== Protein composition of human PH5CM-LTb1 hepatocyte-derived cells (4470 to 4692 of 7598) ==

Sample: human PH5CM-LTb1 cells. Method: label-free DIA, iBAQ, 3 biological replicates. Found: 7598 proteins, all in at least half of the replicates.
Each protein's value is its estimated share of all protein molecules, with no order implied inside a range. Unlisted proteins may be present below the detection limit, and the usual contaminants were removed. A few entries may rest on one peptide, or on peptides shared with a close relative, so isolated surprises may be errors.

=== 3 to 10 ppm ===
ABHD16A (Phosphatidylserine lipase ABHD16A); ACAP2 (Arf-GAP with coiled-coil, ANK repeat and PH domain-containing protein 2); ACYP2 (Acylphosphatase-2); AGPAT5 (1-acyl-sn-glycerol-3-phosphate acyltransferase epsilon); AKR7A3 (Aldo-keto reductase family 7 member A3); ANKLE2 (Ankyrin repeat and LEM domain-containing protein 2); AP4S1 (AP-4 complex subunit sigma-1); APOBEC3C (DNA dC->dU-editing enzyme APOBEC-3C); ARG1 (Arginase-1); ARHGAP12 (Rho GTPase-activating protein 12); ARHGAP35 (Rho GTPase-activating protein 35); ARID1A (AT-rich interactive domain-containing protein 1A); ASCC2 (Activating signal cointegrator 1 complex subunit 2); BAG4 (BAG family molecular chaperone regulator 4); BCAT2 (Branched-chain-amino-acid aminotransferase, mitochondrial); BECN1 (Beclin-1); BLOC1S5 (Biogenesis of lysosome-related organelles complex 1 subunit 5); BOD1 (Biorientation of chromosomes in cell division protein 1); BRD8 (Bromodomain-containing protein 8); C1GALT1 (Glycoprotein-N-acetylgalactosamine 3-beta-galactosyltransferase 1); CDC25B (M-phase inducer phosphatase 2); CDC45 (Cell division control protein 45 homolog); CDCA7 (Cell division cycle-associated protein 7); CDCA7L (Cell division cycle-associated 7-like protein); CEMIP2 (Cell surface hyaluronidase CEMIP2); CENPF (Centromere protein F); CENPS (Centromere protein S); CEP97 (Centrosomal protein of 97 kDa); CFAP298 (Cilia- and flagella-associated protein 298).
CHD1 (Chromodomain-helicase-DNA-binding protein 1); CHD1L (Chromodomain-helicase-DNA-binding protein 1-like); CHML (Rab proteins geranylgeranyltransferase component A 2); CLPTM1L (Lipid scramblase CLPTM1L); CMTM7 (CKLF-like MARVEL transmembrane domain-containing protein 7); CNOT7 (CCR4-NOT transcription complex subunit 7); COG8 (Conserved oligomeric Golgi complex subunit 8); COMMD7 (COMM domain-containing protein 7); COMMD8 (COMM domain-containing protein 8); COQ7 (NADPH-dependent 3-demethoxyubiquinone 3-hydroxylase, mitochondrial); CPNE2 (Copine-2); CTDNEP1 (CTD nuclear envelope phosphatase 1); CUX1 (Protein CASP); CYB561D2 (Transmembrane reductase CYB561D2); CYP20A1 (Cytochrome P450 20A1); DAXX (Death domain-associated protein 6); DCP1A (mRNA-decapping enzyme 1A); DDA1 (DET1- and DDB1-associated protein 1); DHRS11 (Dehydrogenase/reductase SDR family member 11); DNAAF10 (Dynein axonemal assembly factor 10); DNAJA4 (DnaJ homolog subfamily A member 4); DNMBP (Dynamin-binding protein); DVL2 (Segment polarity protein dishevelled homolog DVL-2); ELF1 (ETS-related transcription factor Elf-1); ELL (RNA polymerase II elongation factor ELL); EPHA5 (Ephrin type-A receptor 5); ERCC3 (General transcription and DNA repair factor IIH helicase/translocase subunit XPB); ERI1 (3'-5' exoribonuclease 1); EVA1B (Protein eva-1 homolog B).
EXOC6 (Exocyst complex component 6); FBXL6 (F-box/LRR-repeat protein 6); FILIP1L (Filamin A-interacting protein 1-like); FNDC3A (Fibronectin type-III domain-containing protein 3A); FSAF1 (40S small subunit processome assembly factor 1); FYCO1 (FYVE and coiled-coil domain-containing protein 1); FZD2 (Frizzled-2); GALNT7 (N-acetylgalactosaminyltransferase 7); GBE1 (1,4-alpha-glucan-branching enzyme); GDA (Guanine deaminase); GEMIN8 (Gem-associated protein 8); GFER (FAD-linked sulfhydryl oxidase ALR); GPX4 (Phospholipid hydroperoxide glutathione peroxidase GPX4); GSTZ1 (Maleylacetoacetate isomerase); HABP4 (Intracellular hyaluronan-binding protein 4); HAUS2 (HAUS augmin-like complex subunit 2); HDAC6 (Protein deacetylase HDAC6); HIKESHI (Protein Hikeshi); HJURP (Holliday junction recognition protein); HSD17B7 (3-keto-steroid reductase/17-beta-hydroxysteroid dehydrogenase 7); IFIT3 (Interferon-induced protein with tetratricopeptide repeats 3); INA (Alpha-internexin); INTS5 (Integrator complex subunit 5); IP6K1 (Inositol hexakisphosphate kinase 1); IQGAP3 (Ras GTPase-activating-like protein IQGAP3); IQSEC1 (IQ motif and SEC7 domain-containing protein 1); IRS2 (Insulin receptor substrate 2); KCTD14 (BTB/POZ domain-containing protein KCTD14); KIF14 (Kinesin-like protein KIF14).
KIF18B (Kinesin-like protein KIF18B); KNL1 (Outer kinetochore KNL1 complex subunit KNL1); KPNA5 (Importin subunit alpha-6); LINC02877 (Putative uncharacterized protein encoded by LINC02877); LONP2 (Lon protease homolog 2, peroxisomal); LPCAT1 (Lysophosphatidylcholine acyltransferase 1); LRRC1 (Leucine-rich repeat-containing protein 1); MAEA (E3 ubiquitin-protein transferase MAEA); MAN2B1 (Lysosomal alpha-mannosidase); MAP3K2 (Mitogen-activated protein kinase kinase kinase 2); MED11 (Mediator of RNA polymerase II transcription subunit 11); MED31 (Mediator of RNA polymerase II transcription subunit 31); MEF2D (Myocyte-specific enhancer factor 2D); MFN1 (Mitofusin-1); MICAL3 ([F-actin]-monooxygenase MICAL3); MICALL2 (MICAL-like protein 2); MIF4GD (MIF4G domain-containing protein); MKLN1 (Muskelin); MLH1 (DNA mismatch repair protein Mlh1); MMP14 (Matrix metalloproteinase-14); MOCS3 (Adenylyltransferase and sulfurtransferase MOCS3); MORC3 (MORC family CW-type zinc finger protein 3); MTA1 (Metastasis-associated protein MTA1); MTERF4 (Transcription termination factor 4, mitochondrial); MYO9B (Unconventional myosin-IXb); NAPRT (Nicotinate phosphoribosyltransferase); NAT1 (Arylamine N-acetyltransferase 1); NFKBIE (NF-kappa-B inhibitor epsilon); NME6 (Nucleoside diphosphate kinase 6).
NMT2 (Glycylpeptide N-tetradecanoyltransferase 2); NR2F1 (COUP transcription factor 1); NSMCE1 (Non-structural maintenance of chromosomes element 1 homolog); NSMCE4A (Non-structural maintenance of chromosomes element 4 homolog A); NT5DC3 (5'-nucleotidase domain-containing protein 3); OSBPL3 (Oxysterol-binding protein-related protein 3); P3H4 (Endoplasmic reticulum protein SC65); PALM (Paralemmin-1); PANK4 (4'-phosphopantetheine phosphatase); PARL (Presenilin-associated rhomboid-like protein, mitochondrial); PARP14 (Protein mono-ADP-ribosyltransferase PARP14); PDGFRB (Platelet-derived growth factor receptor beta); PFKFB2 (6-phosphofructo-2-kinase/fructose-2,6-bisphosphatase 2); PHF8 (Histone lysine demethylase PHF8); PHKG2 (Phosphorylase b kinase gamma catalytic chain, liver/testis isoform); PIGU (GPI-anchor transamidase component PIGU); PLEKHA1 (Pleckstrin homology domain-containing family A member 1); PLEKHO2 (Pleckstrin homology domain-containing family O member 2); PPP1R21 (Protein phosphatase 1 regulatory subunit 21); PPP6R1 (Serine/threonine-protein phosphatase 6 regulatory subunit 1); PPTC7 (Protein phosphatase PTC7 homolog); PRPF39 (Pre-mRNA-processing factor 39); PRTFDC1 (Phosphoribosyltransferase domain-containing protein 1); PTGR2 (Prostaglandin reductase 2); PTPRF (Receptor-type tyrosine-protein phosphatase F); PYCARD (Apoptosis-associated speck-like protein containing a CARD); QPRT (Nicotinate-nucleotide pyrophosphorylase [carboxylating]); RAB2B (Ras-related protein Rab-2B); RAD51C (DNA repair protein RAD51 homolog 3).
RANGRF (Ran guanine nucleotide release factor); RAP1GAP2 (Rap1 GTPase-activating protein 2); RASA1 (Ras GTPase-activating protein 1); RCE1 (CAAX prenyl protease 2); RFK (Riboflavin kinase); RHOT1 (Mitochondrial Rho GTPase 1); RHPN2 (Rhophilin-2); RIC8B (Chaperone Ric-8B); RNF214 (RING finger protein 214); RPS6KB2 (Ribosomal protein S6 kinase beta-2); RSBN1L (Lysine-specific demethylase RSBN1L); RSF1 (Remodeling and spacing factor 1); SAAL1 (Protein SAAL1); SCRN3 (Secernin-3); SDCBP2 (Syntenin-2); SGSH (N-sulphoglucosamine sulphohydrolase); SLC19A1 (Reduced folate transporter); SLC25A15 (Mitochondrial ornithine transporter 1); SLC25A29 (Mitochondrial basic amino acids transporter); SLC25A33 (Solute carrier family 25 member 33); SLC39A10 (Zinc transporter ZIP10); SLC7A6OS (Probable RNA polymerase II nuclear localization protein SLC7A6OS); SMC5 (Structural maintenance of chromosomes protein 5); SMIM10L1 (Small integral membrane protein 10-like protein 1); SMURF1 (E3 ubiquitin-protein ligase SMURF1); SORT1 (Sortilin); SPG21 (Maspardin); SPIRE1 (Protein spire homolog 1); STAG1 (Cohesin subunit SA-1).
STAT5A (Signal transducer and activator of transcription 5A); STK17A (Serine/threonine-protein kinase 17A); STXBP4 (Syntaxin-binding protein 4); SUMF1 (Formylglycine-generating enzyme); SUOX (Sulfite oxidase, mitochondrial); SYNRG (Synergin gamma); TAF8 (Transcription initiation factor TFIID subunit 8); TAP2 (Antigen peptide transporter 2); TBC1D10A (TBC1 domain family member 10A); TBC1D23 (TBC1 domain family member 23); TBC1D24 (TBC1 domain family member 24); TDRP (Testis development-related protein); TERF2 (Telomeric repeat-binding factor 2); TFAP2A (Transcription factor AP-2-alpha); TKFC (Triokinase/FMN cyclase); TMEM177 (Transmembrane protein 177); TMEM237 (Transmembrane protein 237); TMUB2 (Transmembrane and ubiquitin-like domain-containing protein 2); TPRN (Taperin); TRAPPC6B (Trafficking protein particle complex subunit 6B); TRIM21 (E3 ubiquitin-protein ligase TRIM21); TRIP4 (Activating signal cointegrator 1); TRMT2A (tRNA (uracil-5-)-methyltransferase homolog A); TSC22D2 (TSC22 domain family protein 2); TSEN2 (tRNA-splicing endonuclease subunit Sen2); TTI1 (TELO2-interacting protein 1 homolog); UBE2L6 (Ubiquitin/ISG15-conjugating enzyme E2 L6); UBXN6 (UBX domain-containing protein 6); USP19 (Ubiquitin carboxyl-terminal hydrolase 19).
UVRAG (UV radiation resistance-associated gene protein); UXS1 (UDP-glucuronic acid decarboxylase 1); VCAM1 (Vascular cell adhesion protein 1); VHL (von Hippel-Lindau disease tumor suppressor); VKORC1L1 (Vitamin K epoxide reductase complex subunit 1-like protein 1); VLDLR (Very low-density lipoprotein receptor); VRK2 (Serine/threonine-protein kinase VRK2); WDR62 (WD repeat-containing protein 62); WDR75 (WD repeat-containing protein 75); WDR91 (WD repeat-containing protein 91); XPA (DNA repair protein complementing XP-A cells); XPO4 (Exportin-4); XXYLT1 (Xyloside xylosyltransferase 1); YIF1B (Protein YIF1B); YPEL5 (Protein yippee-like 5); ZC3H4 (Zinc finger CCCH domain-containing protein 4); ZC3H8 (Zinc finger CCCH domain-containing protein 8); ZFAND1 (AN1-type zinc finger protein 1); ZFAND6 (AN1-type zinc finger protein 6); ZNRF2 (E3 ubiquitin-protein ligase ZNRF2).